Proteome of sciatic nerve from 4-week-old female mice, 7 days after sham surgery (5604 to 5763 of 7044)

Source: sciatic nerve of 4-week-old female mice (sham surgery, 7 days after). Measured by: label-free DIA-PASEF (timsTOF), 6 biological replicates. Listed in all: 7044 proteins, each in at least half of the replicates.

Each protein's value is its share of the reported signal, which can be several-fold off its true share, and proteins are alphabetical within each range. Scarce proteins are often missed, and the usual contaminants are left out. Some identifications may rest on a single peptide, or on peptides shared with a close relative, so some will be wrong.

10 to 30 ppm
Nab1.

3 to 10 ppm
Abcc4; Adhfe1; Apc; Apcs; Arhgap22; Arhgap23; Arhgap29; Arhgap42; Arl6ip6; Atpaf1; B9d2; Bap18.
Bltp3b; Brat1; Calcoco1; Carnmt1; Ccm2; Cdk6; Cdk7; Cdkn1c; Chchd2; Chil3; Chst14; Clmn.
Cmtm7; Cnksr2; Cnot2; D6Wsu163e; Dennd5a; Dgka; Dgki; Echdc3; Edc3; Ehbp1l1; Eif4e2; Enpp2.
Evc; Ext2; Fxyd3; Galt; Gfm2; Gga2; Golm2; Gpr107; Gramd4; Grid2ip; Hps6; Ice1/Xpnpep1.
Ifit2; Igfbp4; IntS13; Ints9; Ipo8; Irf2bp2; Irs2; Kank3; Kctd7; Kxd1; Lage3; Lrrc25.
Ly86; Man2a2; Map3k11; Mark4; Mast2; Mbd3; Mcur1; Metap1d; Miga2; Mix23; Mmaa; Mrpl55.
Mrps21; Mrps28; Mrps6; Mtpap; Ndc1; Ndufaf7; Nifk; Ntn1; Nudt10/Nudt11; Nup210; Orai1; Palm3.
Parp14; Paxbp1; Pcdhb14; Pex13; Phka2; Plekha2; Pole3; Polr2i; Ppcdc; Ppm1m; Ppwd1; Proc.
Pstpip2; Rars2; Rbbp5; Rbm27; Rbpms; Retreg1; Rfc1; Rgl2; Ring1/Rnf2; Rint1; Rmnd1; Rnf181.
Rnf7; Romo1; Sash3; Scg3; Scn3b; Senp8; Slc12a7; Slc25a19; Slc25a32; Slc25a33/Slc25a36; Slc49a4; Slc5a7.
Slc7a2; Smap; Smarcd1; Smg1; Smg9; Smpdl3b; Snrnp27; Sp110; Sra1; Srek1; St3gal2; Stxbp5.
Telo2; Tfcp2; Tgoln1; Tlr3; Tm7sf3; Tmem192; Tmem223; Tnik; Tpk1; Tpst1; Trir; Trmt6.
Trrap; Tsc22d1; Tsr1; Tyw5; Ubqln4; Uck1/Uck2; Ulk3; Upp1; Usp46; Utp15; Vangl1; Vasn.
Yif1a; Zc3h11a; Zcchc8.